## PUP2 (Proteasome subunit alpha type-5) in Saccharomyces cerevisiae

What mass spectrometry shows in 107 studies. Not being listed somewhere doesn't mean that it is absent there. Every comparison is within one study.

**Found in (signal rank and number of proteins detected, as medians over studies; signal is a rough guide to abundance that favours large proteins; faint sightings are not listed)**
meiotic cells  rank 380 of 2600 (1 study)
cultured cells  rank 530 of 2800 (93 studies, middle half 420 to 640)
colonies  rank 600 of 2500 (1 study)

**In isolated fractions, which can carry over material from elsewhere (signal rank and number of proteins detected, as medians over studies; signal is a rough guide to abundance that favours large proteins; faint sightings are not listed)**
cultured cells, soluble fraction  rank 360 of 2700 (1 study)
cultured cells, cytosol  rank 520 of 2600 (1 study)
cultured cells, insoluble fraction  rank 570 of 3000 (2 studies, 570 to 580)
cultured cells, ribosomes  rank 570 of 1900 (1 study)
cultured cells, mitochondria  rank 760 of 3300 (2 studies, 730 to 790)
cultured cells, nucleus  rank 860 of 3300 (1 study)

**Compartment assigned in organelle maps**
proteasome  yeast cells
proteasome catalytic subunit  yeast cells

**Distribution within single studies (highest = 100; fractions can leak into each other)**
fractions of cultured cells: whole 100, crude membranes 30, carbonate-washed membranes 17, ER membranes, Rtn1 immunoisolation 8
fractions of cultured cells: 100 kDa filter retentate 100, 50 kDa filter retentate 7, 30 kDa filter retentate 2
fractions of cultured cells: cytosol 100, 1,000 g pellet 51, 3,000 g pellet 43, 6,000 g pellet 34, down to 78,000 g pellet 23

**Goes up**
12 °C vs 30 °C — Saccharomyces cerevisiae bioethanol strain Ethanol Red grown in anaerobic glucose-limited chemostats — 2.8x (n=3)
ups1Δ vs wild type — Saccharomyces cerevisiae cells grown in synthetic complete glucose medium — 1.7x (n=4)
42 °C for 60 min vs 25 °C, wild type — Saccharomyces cerevisiae cells — 1.8x (n=3)
42 °C for 60 min vs 25 °C, Hsf1-depleted Msn2/4-deleted cells — Saccharomyces cerevisiae cells — 1.9x (n=3)
37 °C for 60 min vs 25 °C, Hsf1-depleted Msn2/4-deleted cells — Saccharomyces cerevisiae cells — 2x (n=3)
Hsf1 depletion with Msn2/Msn4 deletion vs wild type, at 37 °C for 60 min — Saccharomyces cerevisiae cells — 1.9x (n=3); this study has 2 more such comparisons
10 h vs 0 h in sporulation medium — diploid SK1 budding yeast cells — 1.6x (n=3)
desiccated and rehydrated soluble fraction vs total lysate — clarified lysate of Saccharomyces cerevisiae BY4742 cells from log-phase culture — 1.6x (n=3)
prior heat shock vs no heat shock, 1 h glucose starvation — haploid Saccharomyces cerevisiae cells grown in SCD medium — 2.6x (n=4)
prior heat shock vs no heat shock, 20 h glucose starvation — haploid Saccharomyces cerevisiae cells grown in SCD medium — 2.5x (n=4)

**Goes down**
rpn4 deletion vs wild type, both untreated — wild-type Saccharomyces cerevisiae cells grown in SCD medium — 1.7x (n=4)
42 °C for 30 min vs 25 °C — soluble fraction of Saccharomyces cerevisiae cultures — 1.7x (n=6)

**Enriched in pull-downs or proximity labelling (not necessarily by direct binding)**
wild-type uS5-FTP pull-down vs FTP alone — FTP affinity purifications from Saccharomyces cerevisiae cells — quantified only in uS5 wild type (n=4)
YFP-1POK wild-type pull-down vs YFP alone — anti-YFP pull-downs from yeast cells expressing YFP-tagged 1POK vs anti-YFP pull-downs from yeast cells expressing YFP alone — quantified only in 1POK wild-type (n=2)
Pwp2-GFP pull-down vs GFP alone, both with empty vector — GFP-Trap pull-downs from baker's yeast cells — quantified only in Pwp2 ev (n=4)
Pwp2-GFP pull-down vs GFP alone, both with b2-DHFR clogger induced — GFP-Trap pull-downs from baker's yeast cells — quantified only in Pwp2 clogger (n=4)

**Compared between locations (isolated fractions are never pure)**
Elo3-isolated ER membranes vs whole cell lysate — Saccharomyces cerevisiae cells expressing Elo3 bait grown in SCD complete medium — 4.4x lower (n=3)
Rtn1-isolated ER membranes vs whole cell lysate — Saccharomyces cerevisiae cells expressing Rtn1 bait grown in SCD complete medium — 4x lower (n=3)

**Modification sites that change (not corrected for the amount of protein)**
S251 phosphorylation (P32379): 8 days of starvation vs exponential growth, both untreated — Saccharomyces cerevisiae cells grown in SD medium — 12x higher (n=3)
S56 phosphorylation (P32379): 8 days of starvation vs exponential growth, both untreated — Saccharomyces cerevisiae cells grown in SD medium — 3.2x higher (n=3)
S6 phosphorylation (P32379): rapamycin for 1 h vs untreated, in npr1 deletion cells — Saccharomyces cerevisiae cells grown in synthetic dextrose complete medium — 3x higher (n=3)
S6 phosphorylation (P32379): nitrogen starvation vs exponential growth, wild type — Saccharomyces cerevisiae wild-type cells grown in synthetic dextrose complete medium — 1.9x higher (n=6)